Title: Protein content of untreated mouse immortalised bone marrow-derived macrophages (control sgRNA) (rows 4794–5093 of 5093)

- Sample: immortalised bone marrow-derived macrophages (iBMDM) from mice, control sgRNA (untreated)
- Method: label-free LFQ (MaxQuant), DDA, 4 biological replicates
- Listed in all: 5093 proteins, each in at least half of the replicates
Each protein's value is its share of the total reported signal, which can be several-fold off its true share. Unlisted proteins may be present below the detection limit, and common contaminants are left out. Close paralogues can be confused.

- Gamma-taxilin (Txlng) [Q8BHN1] — 9.5 ppm
- Treslin (Ticrr) [Q8BQ33] — 9.5 ppm
- Protein MIS12 homolog (Mis12) [Q9CY25] — 9.5 ppm
- KICSTOR complex protein ITFG2 (Itfg2) [Q91WI7] — 9.5 ppm
- Probable ATP-dependent RNA helicase DDX28 (Ddx28) [Q9CWT6] — 9.5 ppm
- GATOR1 complex protein NPRL3 (Nprl3) [Q8VIJ8] — 9.4 ppm
- TELO2-interacting protein 1 homolog (Tti1) [Q91V83] — 9.4 ppm
- Ubiquitin-conjugating enzyme E2 H (Ube2h) [P62257] — 9.4 ppm
- L-fucose kinase (Fcsk) [Q7TMC8] — 9.4 ppm
- WW domain-containing oxidoreductase (Wwox) [Q91WL8] — 9.3 ppm
- Erlin-2 (Erlin2) [Q8BFZ9] — 9.3 ppm
- Zinc finger protein 691 (Znf691) [Q3TDE8] — 9.3 ppm
- Dolichyl-diphosphooligosaccharide--protein glycosyltransferase subunit DAD1 (Dad1) [P61804] — 9.3 ppm
- Intercellular adhesion molecule 2 (Icam2) [P35330] — 9.2 ppm
- Mitofusin-1 (Mfn1) [Q811U4] — 9.2 ppm
- 2-(3-amino-3-carboxypropyl)histidine synthase subunit 1 (Dph1) [Q5NCQ5] — 9.2 ppm
- DENN domain-containing protein 11 (Dennd11) [Q3UHG7] — 9.2 ppm
- Fanconi anemia group I protein homolog (Fanci) [Q8K368] — 9.2 ppm
- Protein phosphatase EYA3 (Eya3) [P97480] — 9.2 ppm
- AP2-associated protein kinase 1 (Aak1) [Q3UHJ0] — 9.2 ppm
- Eukaryotic elongation factor 2 kinase (Eef2k) [O08796] — 9.2 ppm
- Uroporphyrinogen-III synthase (Uros) [P51163] — 9.2 ppm
- Protein XRP2 (Rp2) [Q9EPK2] — 9.2 ppm
- Centromere protein O (Cenpo) [Q8K015] — 9.2 ppm
- ER membrane protein complex subunit 10 (Emc10) [Q3TAS6] — 9.1 ppm
- Protein Hook homolog 1 (Hook1) [Q8BIL5] — 9.1 ppm
- Oxysterol-binding protein-related protein 1 (Osbpl1a) [Q91XL9] — 9.1 ppm
- DnaJ homolog subfamily C member 21 (Dnajc21) [E9Q8D0] — 9 ppm
- IQ motif and SEC7 domain-containing protein 2 (Iqsec2) [Q5DU25] — 9 ppm
- Zinc finger protein 710 (Znf710) [Q3U288] — 9 ppm
- Sodium-dependent phosphate transporter 1 (Slc20a1) [Q61609] — 8.9 ppm
- Transcription factor 20 (Tcf20) [Q9EPQ8] — 8.9 ppm
- Mapk-regulated corepressor-interacting protein 1 (Mcrip1) [Q3UGS4] — 8.9 ppm
- Interferon-induced protein with tetratricopeptide repeats 3 (Ifit3) [Q64345] — 8.9 ppm
- SEC14-like protein 1 (Sec14l1) [A8Y5H7] — 8.9 ppm
- Zinc finger CCCH-type with G patch domain-containing protein (Zgpat) [Q8VDM1] — 8.9 ppm
- E3 ubiquitin-protein ligase E3D (Ube3d) [Q8BX13] — 8.9 ppm
- Inactive phospholipase C-like protein 2 (Plcl2) [Q8K394] — 8.9 ppm
- Coiled-coil domain-containing protein 126 (Ccdc126) [Q8BIS8] — 8.8 ppm
- Solute carrier family 15 member 3 (Slc15a3) [Q8BPX9] — 8.8 ppm
- Transcription factor E2F3 (E2f3) [O35261] — 8.8 ppm
- INO80 complex subunit B (Ino80b) [Q99PT3] — 8.8 ppm
- Nucleoside diphosphate kinase, mitochondrial (Nme4) [Q9WV84] — 8.8 ppm
- Ras association domain-containing protein 1 (Rassf1) [Q99MK9] — 8.8 ppm
- Fanconi anemia group D2 protein homolog (Fancd2) [Q80V62] — 8.6 ppm
- Conserved oligomeric Golgi complex subunit 3 (Cog3) [Q8CI04] — 8.6 ppm
- Guanine nucleotide exchange factor C9orf72 homolog (C9orf72) [Q6DFW0] — 8.6 ppm
- DENN domain-containing protein 3 (Dennd3) [A2RT67] — 8.6 ppm
- AMP deaminase 3 (Ampd3) [O08739] — 8.6 ppm
- Homeobox-containing protein 1 (Hmbox1) [Q8BJA3] — 8.5 ppm
- Bromodomain and WD repeat-containing protein 1 (Brwd1) [Q921C3] — 8.5 ppm
- Ubiquitin-like domain-containing CTD phosphatase 1 (Ublcp1) [Q8BGR9] — 8.5 ppm
- Catechol O-methyltransferase domain-containing protein 1 (Comtd1) [Q8BIG7] — 8.5 ppm
- Syntaxin-binding protein 3 (Stxbp3) [Q60770] — 8.5 ppm
- GRAM domain-containing protein 4 (Gramd4) [Q8CB44] — 8.4 ppm
- Mitochondrial adenyl nucleotide antiporter SLC25A25 (Slc25a25) [A2ASZ8] — 8.4 ppm
- mRNA (2'-O-methyladenosine-N(6)-)-methyltransferase (Pcif1) [P59114] — 8.4 ppm
- Transcription factor JunB (Junb) [P09450] — 8.4 ppm
- E3 ubiquitin-protein ligase UBR1 (Ubr1) [O70481] — 8.4 ppm
- Lymphocyte antigen 86 (Ly86) [O88188] — 8.4 ppm
- Polyribonucleotide 5'-hydroxyl-kinase Clp1 (Clp1) [Q99LI9] — 8.4 ppm
- Glucocorticoid modulatory element-binding protein 2 (Gmeb2) [P58929] — 8.4 ppm
- Essential MCU regulator, mitochondrial (Smdt1) [Q9DB10] — 8.3 ppm
- Alpha-L-iduronidase (Idua) [P48441] — 8.3 ppm
- Programmed cell death protein 1 (Pdcd1) [Q02242] — 8.3 ppm
- Zinc finger CCHC domain-containing protein 7 (Zcchc7) [B1AX39] — 8.3 ppm
- Plasminogen receptor (KT) (Plgrkt) [Q9D3P8] — 8.3 ppm
- Short transient receptor potential channel 4-associated protein (Trpc4ap) [Q9JLV2] — 8.3 ppm
- 2-hydroxyacyl-CoA lyase 2 (Ilvbl) [Q8BU33] — 8.3 ppm
- Kelch-like protein 25 (Klhl25) [Q8R2P1] — 8.3 ppm
- Rho guanine nucleotide exchange factor 39 (Arhgef39) [Q66JY6] — 8.2 ppm
- Platelet-activating factor acetylhydrolase 2, cytoplasmic (Pafah2) [Q8VDG7] — 8.2 ppm
- Zinc finger and BTB domain-containing protein 14 (Zbtb14) [Q08376] — 8.2 ppm
- DNA polymerase delta subunit 3 (Pold3) [Q9EQ28] — 8.2 ppm
- Interferon-stimulated gene 20 kDa protein (Isg20) [Q9JL16] — 8.1 ppm
- Uncharacterized protein C1orf21 homolog (Q8K207) — 8.1 ppm
- Death-associated protein kinase 1 (Dapk1) [Q80YE7] — 8.1 ppm
- Sphingomyelin phosphodiesterase 2 (Smpd2) [O70572] — 8.1 ppm
- Epsin-1 (Epn1) [Q80VP1] — 8 ppm
- Glutaminyl-peptide cyclotransferase (Qpct) [Q9CYK2] — 8 ppm
- Centromere protein T (Cenpt) [Q3TJM4] — 8 ppm
- Spermatogenesis-associated protein 13 (Spata13) [Q5DU57] — 8 ppm
- Protein SPT2 homolog (Spty2d1) [Q68FG3] — 8 ppm
- TBC1 domain family member 13 (Tbc1d13) [Q8R3D1] — 7.9 ppm
- CASP8-associated protein 2 (Casp8ap2) [Q9WUF3] — 7.9 ppm
- Ribonuclease 3 (Drosha) [Q5HZJ0] — 7.9 ppm
- Mitochondrial ribosome-associated GTPase 1 (Mtg1) [Q8R2R6] — 7.9 ppm
- Erbin (Erbin) [Q80TH2] — 7.9 ppm
- Dual specificity protein kinase CLK2 (Clk2) [O35491] — 7.8 ppm
- RING finger protein 214 (Rnf214) [Q8BFU3] — 7.8 ppm
- BLOC-2 complex member HPS3 (Hps3) [Q91VB4] — 7.8 ppm
- Poly(A) polymerase gamma (Papolg) [Q6PCL9] — 7.8 ppm
- Lipoyl amidotransferase LIPT1, mitochondrial (Lipt1) [Q8VCM4] — 7.8 ppm
- Axin interactor, dorsalization-associated protein (Aida) [Q8C4Q6] — 7.8 ppm
- Charged multivesicular body protein 2a (Chmp2a) [Q9DB34] — 7.8 ppm
- Pyruvate dehydrogenase phosphatase regulatory subunit, mitochondrial (Pdpr) [Q7TSQ8] — 7.7 ppm
- Neural cell adhesion molecule L1 (L1cam) [P11627] — 7.7 ppm
- Exosome complex component RRP43 (Exosc8) [Q9D753] — 7.7 ppm
- Metalloendopeptidase OMA1, mitochondrial (Oma1) [Q9D8H7] — 7.6 ppm
- Histone RNA hairpin-binding protein (Slbp) [P97440] — 7.6 ppm
- Alpha-(1,6)-fucosyltransferase (Fut8) [Q9WTS2] — 7.6 ppm
- Probable helicase senataxin (Setx) [A2AKX3] — 7.6 ppm
- Centromere protein K (Cenpk) [Q9ESN5] — 7.6 ppm
- Phosphatidylinositol 4,5-bisphosphate 3-kinase catalytic subunit beta isoform (Pik3cb) [Q8BTI9] — 7.6 ppm
- Plakophilin-4 (Pkp4) [Q68FH0] — 7.6 ppm
- Glycosylated lysosomal membrane protein (Glmp) [Q9JHJ3] — 7.5 ppm
- Nonsense-mediated mRNA decay factor SMG5 (Smg5) [Q6ZPY2] — 7.5 ppm
- KAT8 regulatory NSL complex subunit 1 (Kansl1) [Q80TG1] — 7.5 ppm
- D-glucuronyl C5-epimerase (Glce) [Q9EPS3] — 7.5 ppm
- BCAS3 microtubule associated cell migration factor (Bcas3) [Q8CCN5] — 7.5 ppm
- Vacuolar fusion protein MON1 homolog A (Mon1a) [Q6PDG8] — 7.5 ppm
- Battenin (Cln3) [Q61124] — 7.5 ppm
- Sarcolemmal membrane-associated protein (Slmap) [Q3URD3] — 7.4 ppm
- Cryptochrome-1 (Cry1) [P97784] — 7.4 ppm
- Partitioning defective 6 homolog beta (Pard6b) [Q9JK83] — 7.4 ppm
- Carnosine N-methyltransferase (Carnmt1) [Q80UY1] — 7.4 ppm
- DNA repair and recombination protein RAD54B (Rad54b) [Q6PFE3] — 7.4 ppm
- Polypeptide N-acetylgalactosaminyltransferase 2 (Galnt2) [Q6PB93] — 7.4 ppm
- GPN-loop GTPase 1 (Gpn1) [Q8VCE2] — 7.4 ppm
- Glucose-induced degradation protein 4 homolog (Gid4) [Q9CPY6] — 7.3 ppm
- Plexin domain-containing protein 1 (Plxdc1) [Q91ZV7] — 7.3 ppm
- Mitochondrial carrier homolog 1 (Mtch1) [Q791T5] — 7.3 ppm
- Zinc finger and SCAN domain-containing protein 26 (Zscan26) [Q5RJ54] — 7.3 ppm
- Solute carrier family 12 member 6 (Slc12a6) [Q924N4] — 7.3 ppm
- Pleckstrin homology domain-containing family G member 3 (Plekhg3) [Q4VAC9] — 7.2 ppm
- Dehydrogenase/reductase SDR family member 11 (Dhrs11) [Q3U0B3] — 7.2 ppm
- Natural killer cell receptor 2B4 (Cd244) [Q07763] — 7.2 ppm
- High affinity cationic amino acid transporter 1 (Slc7a1) [Q09143] — 7.2 ppm
- Vesicle transport through interaction with t-SNAREs homolog 1B (Vti1b) [O88384] — 7.2 ppm
- RAC-beta serine/threonine-protein kinase (Akt2) [Q60823] — 7.1 ppm
- SPRY domain-containing protein 7 (Spryd7) [Q3TFQ1] — 7.1 ppm
- Gigaxonin (Gan) [Q8CA72] — 7 ppm
- Mitogen-activated protein kinase kinase kinase 2 (Map3k2) [Q61083] — 7 ppm
- Deoxynucleotidyltransferase terminal-interacting protein 1 (Dnttip1) [Q99LB0] — 7 ppm
- RNA exonuclease 1 homolog (Rexo1) [Q7TT28] — 7 ppm
- Histamine N-methyltransferase (Hnmt) [Q91VF2] — 7 ppm
- Zinc finger C2HC domain-containing protein 1A (Zc2hc1a) [Q8BJH1] — 6.9 ppm
- Mitochondrial import receptor subunit TOM40B (Tomm40l) [Q9CZR3] — 6.9 ppm
- Ganglioside-induced differentiation-associated protein 2 (Gdap2) [Q9DBL2] — 6.9 ppm
- Gamma-tubulin complex component 4 (Tubgcp4) [Q9D4F8] — 6.9 ppm
- Peptide deformylase, mitochondrial (Pdf) [S4R2K0] — 6.9 ppm
- Formin-like protein 2 (Fmnl2) [A2APV2] — 6.8 ppm
- Unconventional myosin-VIIa (Myo7a) [P97479] — 6.8 ppm
- Alanine aminotransferase 2 (Gpt2) [Q8BGT5] — 6.7 ppm
- Zinc finger protein 618 (Znf618) [Q80YY7] — 6.7 ppm
- Egl nine homolog 1 (Egln1) [Q91YE3] — 6.7 ppm
- Dehydrogenase/reductase SDR family member 9 (Dhrs9) [Q58NB6] — 6.7 ppm
- ADP-ribosylhydrolase ARH3 (Adprs) [Q8CG72] — 6.7 ppm
- Ubiquinol-cytochrome c reductase complex assembly factor 4 (Uqcc4) [Q6RUT7] — 6.7 ppm
- Zinc finger protein 280D (Znf280d) [Q68FE8] — 6.7 ppm
- T-complex protein 11-like protein 1 (Tcp11l1) [Q8BTG3] — 6.6 ppm
- Forkhead box protein O3 (Foxo3) [Q9WVH4] — 6.6 ppm
- E3 ubiquitin-protein ligase MARCHF6 (Marchf6) [Q6ZQ89] — 6.5 ppm
- Dolichyl-phosphate beta-glucosyltransferase (Alg5) [Q9DB25] — 6.5 ppm
- Protein fem-1 homolog C (Fem1c) [Q8CEF1] — 6.5 ppm
- Transcription termination factor 4, mitochondrial (Mterf4) [Q8BVN4] — 6.5 ppm
- Son of sevenless homolog 1 (Sos1) [Q62245] — 6.5 ppm
- CTD nuclear envelope phosphatase 1 (Ctdnep1) [Q3TP92] — 6.4 ppm
- Sodium/potassium-transporting ATPase subunit alpha-3 (Atp1a3) [Q6PIC6] — 6.4 ppm
- GPI inositol-deacylase (Pgap1) [Q3UUQ7] — 6.4 ppm
- Pseudouridylate synthase TRUB2, mitochondrial (Trub2) [Q91WG3] — 6.4 ppm
- C-C motif chemokine 9 (Ccl9) [P51670] — 6.4 ppm
- Cdc42 effector protein 3 (Cdc42ep3) [Q9CQC5] — 6.4 ppm
- Acyl-CoA dehydrogenase family member 10 (Acad10) [Q8K370] — 6.4 ppm
- Interferon regulatory factor 7 (Irf7) [P70434] — 6.4 ppm
- Phosphatidylinositol N-acetylglucosaminyltransferase subunit Q (Pigq) [Q9QYT7] — 6.4 ppm
- Xylosyltransferase 1 (Xylt1) [Q811B1] — 6.3 ppm
- Transmembrane protein 41A (Tmem41a) [Q9D8U2] — 6.2 ppm
- Centrosomal protein of 41 kDa (Cep41) [Q99NF3] — 6.2 ppm
- MAP kinase-interacting serine/threonine-protein kinase 1 (Mknk1) [O08605] — 6.2 ppm
- Cytokine receptor common subunit gamma (Il2rg) [P34902] — 6.2 ppm
- Protein jagged-2 (Jag2) [Q9QYE5] — 6.2 ppm
- Sorting nexin-10 (Snx10/Snx11) [Q9CWT3] — 6.2 ppm
- Tumor necrosis factor receptor superfamily member 1B (Tnfrsf1b) [P25119] — 6.1 ppm
- Membralin (Tmem259) [Q8CIV2] — 6.1 ppm
- DNA polymerase epsilon subunit 2 (Pole2) [O54956] — 6.1 ppm
- Nuclear distribution protein nudE homolog 1 (Nde1) [Q9CZA6] — 6.1 ppm
- Transcription initiation factor IIB (Gtf2b) [P62915] — 6.1 ppm
- Phospholipid-transporting ATPase IF (Atp11b) [Q6DFW5] — 6.1 ppm
- E3 ubiquitin-protein ligase TRAF7 (Traf7) [Q922B6] — 6 ppm
- E3 ubiquitin-protein ligase RNF185 (Rnf185) [Q91YT2] — 6 ppm
- TSC22 domain family protein 2 (Tsc22d2) [E9Q7M2] — 6 ppm
- Mdm2-binding protein (Mtbp) [Q8BJS8] — 6 ppm
- Protein EFR3 homolog A (Efr3a) [Q8BG67] — 6 ppm
- Neutral amino acid transporter 9 (Slc38a9) [Q8BGD6] — 6 ppm
- Pantothenate kinase 3 (Pank3) [Q8R2W9] — 6 ppm
- Bromodomain-containing protein 9 (Brd9) [Q3UQU0] — 5.9 ppm
- Ras GTPase-activating protein 2 (Rasa2) [P58069] — 5.9 ppm
- Transcription intermediary factor 1-alpha (Trim24) [Q64127] — 5.9 ppm
- Threonylcarbamoyladenosine tRNA methylthiotransferase (Cdkal1) [Q91WE6] — 5.9 ppm
- 1-phosphatidylinositol 4,5-bisphosphate phosphodiesterase gamma-1 (Plcg1) [Q62077] — 5.8 ppm
- Dystroglycan 1 (Dag1) [Q62165] — 5.8 ppm
- UDP-glucose 6-dehydrogenase (Ugdh) [O70475] — 5.7 ppm
- ER membrane protein complex subunit 4 (Emc4) [Q9CZX9] — 5.7 ppm
- X-ray repair cross-complementing protein 6 (Xrcc6) [P23475] — 5.6 ppm
- R3H and coiled-coil domain-containing protein 1 (R3hcc1) [Q8BSI6] — 5.6 ppm
- Protein Aster-A (Gramd1a) [Q8VEF1] — 5.6 ppm
- Solute carrier family 25 member 45 (Slc25a45) [Q8CFJ7] — 5.6 ppm
- Lysine-specific demethylase 5A (Kdm5a) [Q3UXZ9] — 5.6 ppm
- tRNA-dihydrouridine(16/17) synthase [NAD(P)(+)]-like (Dus1l) [Q8C2P3] — 5.5 ppm
- Cytokine receptor-like factor 2 (Crlf2) [Q8CII9] — 5.5 ppm
- Bcl-2-binding component 3 (Bbc3) [Q99ML1] — 5.5 ppm
- Syntaxin-3 (Stx3) [Q64704] — 5.5 ppm
- Interferon-activable protein 202 (Ifi202) [Q9R002] — 5.4 ppm
- Transcriptional-regulating factor 1 (Trerf1) [Q8BXJ2] — 5.4 ppm
- ATP-dependent DNA helicase DDX11 (Ddx11) [Q6AXC6] — 5.4 ppm
- Tudor and KH domain-containing protein (Tdrkh) [Q80VL1] — 5.4 ppm
- Gamma-tubulin complex component 5 (Tubgcp5) [Q8BKN5] — 5.4 ppm
- Corrinoid adenosyltransferase MMAB (Mmab) [Q9D273] — 5.3 ppm
- General transcription and DNA repair factor IIH helicase subunit XPD (Ercc2) [O08811] — 5.3 ppm
- Trans-Golgi network integral membrane protein 1 (Tgoln1/Tgoln2) [Q62313] — 5.2 ppm
- ATP-dependent RNA helicase DDX50 (Ddx50) [Q99MJ9] — 5.2 ppm
- StAR-related lipid transfer protein 8 (Stard8) [Q8K031] — 5.1 ppm
- Mitogen-activated protein kinase kinase kinase 7 (Map3k7) [Q62073] — 5.1 ppm
- MAPK regulated corepressor interacting protein 2 (Mcrip2) [Q9CQB2] — 5 ppm
- E3 ubiquitin-protein ligase TRIM47 (Trim47) [Q8C0E3] — 5 ppm
- Trafficking protein particle complex subunit 5 (Trappc5) [Q9CQA1] — 5 ppm
- Centriole and centriolar satellite protein OFD1 (Ofd1) [Q80Z25] — 4.8 ppm
- Myotubularin-related protein 9 (Mtmr9) [Q9Z2D0] — 4.8 ppm
- CD276 antigen (Cd276) [Q8VE98] — 4.8 ppm
- Membrane-bound acylglycerophosphatidylinositol O-acyltransferase MBOAT7 (Mboat7) [Q8CHK3] — 4.8 ppm
- Run domain Beclin-1-interacting and cysteine-rich domain-containing protein (Rubcn) [Q80U62] — 4.8 ppm
- Chondroitin sulfate N-acetylgalactosaminyltransferase 2 (Csgalnact2) [Q8C1F4] — 4.8 ppm
- Ataxin-1 (Atxn1) [P54254] — 4.7 ppm
- Transmembrane protein 120A (Tmem120a) [Q8C1E7] — 4.7 ppm
- Serine/threonine-protein kinase 11-interacting protein (Stk11ip) [Q3TAA7] — 4.6 ppm
- Thioredoxin domain-containing protein 11 (Txndc11) [Q8K2W3] — 4.6 ppm
- Lon protease homolog 2, peroxisomal (Lonp2) [Q9DBN5] — 4.6 ppm
- Dual specificity protein phosphatase 22 (Dusp22) [Q99N11] — 4.6 ppm
- Regulation of nuclear pre-mRNA domain-containing protein 1A (Rprd1a) [Q8VDS4] — 4.6 ppm
- Cyclin-L2 (Ccnl2) [Q9JJA7] — 4.6 ppm
- Peroxynitrite isomerase THAP4 (Thap4) [Q6P3Z3] — 4.6 ppm
- Transmembrane protein 245 (Tmem245) [B1AZA5] — 4.6 ppm
- ATP synthase F(0) complex subunit a (Mtatp6) [P00848] — 4.5 ppm
- WD repeat-containing protein 7 (Wdr7) [Q920I9] — 4.5 ppm
- FAD-dependent oxidoreductase domain-containing protein 2 (Foxred2) [Q3USW5] — 4.4 ppm
- NADH-ubiquinone oxidoreductase chain 1 (Mtnd1) [P03888] — 4.4 ppm
- Phosphatidylinositol 4-kinase type 2-beta (Pi4k2b) [Q8CBQ5] — 4.4 ppm
- Apoptosis regulator Bcl-2 (Bcl2) [P10417] — 4.4 ppm
- Protein Churchill (Churc1) [Q6DG52] — 4.4 ppm
- Neurogenic locus notch homolog protein 1 (Notch1) [Q01705] — 4.4 ppm
- Ankyrin repeat and IBR domain-containing protein 1 (Ankib1) [Q6ZPS6] — 4.4 ppm
- Guanine nucleotide exchange factor VAV3 (Vav3) [Q9R0C8] — 4.4 ppm
- Zinc finger protein with KRAB and SCAN domains 3 (Zkscan3) [Q91VW9] — 4.2 ppm
- Calpain-15 (Capn15) [Q9JLG8] — 4.2 ppm
- Pentatricopeptide repeat-containing protein 1, mitochondrial (Ptcd1) [Q8C2E4] — 4.2 ppm
- CKLF-like MARVEL transmembrane domain-containing protein 7 (Cmtm7) [Q9ESD6] — 4.2 ppm
- Splicing factor ESS-2 homolog (Ess2) [O70279] — 4.2 ppm
- Poly(ADP-ribose) glycohydrolase (Parg) [O88622] — 4.2 ppm
- Gamma-tubulin complex component 6 (Tubgcp6) [G5E8P0] — 4.2 ppm
- Prostamide/prostaglandin F synthase (Prxl2b) [Q9DB60] — 4.1 ppm
- MICAL-like protein 2 (Micall2) [Q3TN34] — 4.1 ppm
- Histone-lysine N-methyltransferase SETDB1 (Setdb1) [O88974] — 4.1 ppm
- Serine/threonine-protein kinase 26 (Stk26) [Q99JT2] — 4 ppm
- Synaptogyrin-2 (Syngr2) [O55101] — 4 ppm
- PHD finger protein 23 (Phf23) [Q8BSN5] — 4 ppm
- Cholesin (Chlsn) [Q9CXL3] — 3.9 ppm
- Phosphopantothenate--cysteine ligase (Ppcs) [Q8VDG5] — 3.9 ppm
- Prenylcysteine oxidase 1-like (Pcyox1l) [Q8C7K6] — 3.9 ppm
- Tyrosine-protein kinase JAK2 (Jak2) [Q62120] — 3.9 ppm
- ATPase family AAA domain-containing protein 5 (Atad5) [Q4QY64] — 3.9 ppm
- RWD domain-containing protein 2B (Rwdd2b) [Q99M03] — 3.8 ppm
- Alpha-1,3-mannosyl-glycoprotein 4-beta-N-acetylglucosaminyltransferase B (Mgat4b) [Q812F8] — 3.8 ppm
- Rap guanine nucleotide exchange factor 5 (Rapgef5) [Q8C0Q9] — 3.7 ppm
- C5a anaphylatoxin chemotactic receptor 1 (C5ar1) [P30993] — 3.7 ppm
- Mediator of RNA polymerase II transcription subunit 7 (Med7) [Q9CZB6] — 3.7 ppm
- DIS3-like exonuclease 1 (Dis3l) [Q8C0S1] — 3.7 ppm
- Prostaglandin G/H synthase 2 (Ptgs2) [Q05769] — 3.7 ppm
- Volume-regulated anion channel subunit LRRC8C (Lrrc8c) [Q8R502] — 3.6 ppm
- Tuberin (Tsc2) [Q61037] — 3.6 ppm
- mRNA decay activator protein ZFP36 (Zfp36) [P22893] — 3.6 ppm
- Serine/threonine-protein kinase STK11 (Stk11) [Q9WTK7] — 3.5 ppm
- N(6)-adenine-specific methyltransferase METTL4 (Mettl4) [Q3U034] — 3.5 ppm
- Dymeclin (Dym) [Q8CHY3] — 3.5 ppm
- Transmembrane protein 168 (Tmem168) [Q91VX9] — 3.4 ppm
- Nuclear receptor subfamily 2 group C member 1 (Nr2c1) [Q505F1] — 3.4 ppm
- Zinc finger protein 219 (Znf219) [Q6IQX8] — 3.4 ppm
- RAB6-interacting golgin (Gorab) [Q8BRM2] — 3.4 ppm
- E3 ubiquitin-protein ligase RFWD3 (Rfwd3) [Q8CIK8] — 3.4 ppm
- [F-actin]-monooxygenase MICAL3 (Mical3) [Q8CJ19] — 3.3 ppm
- Protein CutA (Cuta) [Q9CQ89] — 3.3 ppm
- Carbohydrate sulfotransferase 12 (Chst12) [Q99LL3] — 3.1 ppm
- MLX-interacting protein (Mlxip) [Q2VPU4] — 3.1 ppm
- Zinc finger MYND domain-containing protein 11 (Zmynd11) [Q8R5C8] — 3.1 ppm
- Trafficking protein particle complex subunit 6B (Trappc6b) [Q9D289] — 3 ppm
- Serine/threonine-protein kinase Sgk3 (Sgk3) [Q9ERE3] — 2.8 ppm
- Protein FAM76B (Fam76b) [Q80XP8] — 2.8 ppm
- RILP-like protein 2 (Rilpl2) [Q99LE1] — 2.8 ppm
- Large neutral amino acids transporter small subunit 4 (Slc43a2) [Q8CGA3] — 2.8 ppm
- Transmembrane emp24 domain-containing protein 3 (Tmed3) [Q78IS1] — 2.7 ppm
- Intron Large complex component GCFC2 (Gcfc2) [Q8BKT3] — 2.6 ppm
- Transmembrane protein 14C (Tmem14c) [Q9CQN6] — 2.6 ppm
- AN1-type zinc finger protein 2A (Zfand2a) [Q9JII7] — 2.3 ppm
- Charged multivesicular body protein 3 (Chmp3) [Q9CQ10] — 2.1 ppm
- Axin-1 (Axin1) [O35625] — 2 ppm
- Inositol 1,4,5-trisphosphate receptor-interacting protein-like 1 (Itpripl1) [A2ASA8] — 2 ppm
- STAGA complex 65 subunit gamma (Supt7l) [Q9CZV5] — 2 ppm
- Biorientation of chromosomes in cell division protein 1 (Bod1) [Q5SQY2] — 1.8 ppm
- Dendritic cell-specific transmembrane protein (Dcstamp) [Q7TNJ0] — 1.7 ppm
- ER lumen protein-retaining receptor 1 (Kdelr1) [Q99JH8] — 1.1 ppm